## Immunoglobulin heavy variable 4-34 (IGHV4-34) in Homo sapiens [P06331]

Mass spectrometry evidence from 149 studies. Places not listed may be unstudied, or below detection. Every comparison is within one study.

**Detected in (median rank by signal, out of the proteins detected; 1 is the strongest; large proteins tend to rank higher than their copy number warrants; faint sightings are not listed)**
• olfactory mucosa; no. 90 of 3300 (1 study)
• follicular fluid; no. 69 of 980 (1 study)
• tear fluid; no. 120 of 2400 (3 studies, 44 to 240)
• aqueous humor; no. 88 of 740 (4 studies, 42 to 160)
• bile; no. 150 of 2000 (2 studies, 43 to 260)
• synovial fluid; no. 75 of 490 (1 study)
• ocular surface; no. 180 of 1600 (1 study)
• mural thrombus; no. 190 of 1700 (1 study)
• blood serum; no. 92 of 360 (17 studies, middle half 76 to 130)
• blood plasma; no. 100 of 370 (43 studies, middle half 80 to 160)
• cerebrospinal fluid; no. 190 of 1000 (12 studies, middle half 170 to 260)
• blood plasma (Homo sapiens with Severe acute respiratory syndrome coronavirus 2); no. 110 of 290 (1 study)
• sonicate fluid; no. 390 of 2700 (1 study)
• cord blood plasma; no. 94 of 150 (1 study)
• cerebrospinal fluid (Homo sapiens with Streptococcus pneumoniae); no. 99 of 160 (1 study)
• skull; no. 480 of 3300 (1 study)
• sputum; no. 240 of 700 (2 studies, 200 to 280)
• feces (microbial community with Homo sapiens); no. 380 of 1600 (2 studies, 95 to 660)
• vitreous humor; no. 240 of 600 (2 studies, 180 to 290)
• exhaled breath condensate; no. 170 of 270 (1 study)
• gingival crevicular fluid; no. 430 of 880 (1 study)
• lung; no. 1400 of 7300 (4 studies, 270 to 5400)
• blood; no. 990 of 3400 (1 study)
• colon; no. 1300 of 4600 (2 studies, 930 to 1700)
• skin; no. 1100 of 3400 (5 studies, 450 to 1900)
• ovarian carcinoma; no. 1400 of 4400 (1 study)
• gingival crevicular fluid (Homo sapiens with microbial community); no. 1100 of 2500 (1 study)
• infrarenal aorta; no. 1200 of 2300 (1 study)
• nasal mucosa; no. 1500 of 4000 (1 study)
• mitral valve; no. 1400 of 3000 (1 study)
• uterine fluid; no. 1300 of 2400 (1 study)
• head and neck squamous cell carcinoma tumor; no. 2700 of 9200 (1 study)
• right atrium; no. 2000 of 5200 (1 study)
• breast; no. 2300 of 5900 (1 study)
• oral squamous cell carcinoma; no. 2300 of 4600 (1 study)
• melanoma; no. 2800 of 6100 (2 studies, 730 to 4800)
• ovarian tumor; no. 3300 of 8100 (2 studies, 1500 to 5100)
• left ventricle; no. 2500 of 4300 (3 studies, 2300 to 2800)
• esophagus; no. 3600 of 6000 (1 study)
• white matter; no. 4800 of 6900 (1 study)

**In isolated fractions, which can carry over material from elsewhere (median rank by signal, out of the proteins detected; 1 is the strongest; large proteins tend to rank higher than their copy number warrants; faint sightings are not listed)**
• blood plasma, perchloric acid-soluble fraction; no. 51 of 660 (1 study)
• cerebrospinal fluid, bead-enriched fraction; no. 93 of 1500 (1 study)
• blood plasma, extracellular vesicles; no. 80 of 880 (6 studies, 48 to 810)
• blood plasma, depleted of abundant proteins; no. 160 of 1600 (9 studies, middle half 91 to 250)
• blood plasma, extracellular vesicles (Homo sapiens with Leishmania infantum); no. 72 of 300 (1 study)
• urine, extracellular vesicles; no. 240 of 2700 (3 studies, 220 to 390)
• saliva, extracellular vesicles; no. 220 of 1100 (1 study)
• lung, extracellular vesicles; no. 330 of 1800 (1 study)
• lung, soluble fraction; no. 480 of 2300 (1 study)
• bronchoalveolar lavage fluid, depleted of abundant proteins; no. 490 of 1700 (1 study)

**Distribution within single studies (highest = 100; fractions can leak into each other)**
• fractions of blood plasma: whole 100, extracellular vesicles 76, depleted of abundant proteins 2

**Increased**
• severe calcific aortic stenosis vs non-stenotic controls [aortic valve tissue from human patients]: 2.1× (n=9)
• aneurysm tissue without thrombus vs control aorta [infrarenal abdominal aorta tissue from human adults]: 3.1× (n=5)
• 7 days after wounding vs 1 day after wounding [full-thickness skin biopsies from leg wounds of healthy older adults]: 1.5× (n=14)

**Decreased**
• activated platelet-rich plasma vs platelet-poor plasma [blood plasma fractions of elderly patients after depletion of abundant proteins]: 1.5× (n=32)
• 7 days storage vs immediate processing, citrate tube [large extracellular vesicles isolated from blood plasma of healthy adults]: 8× (n=3)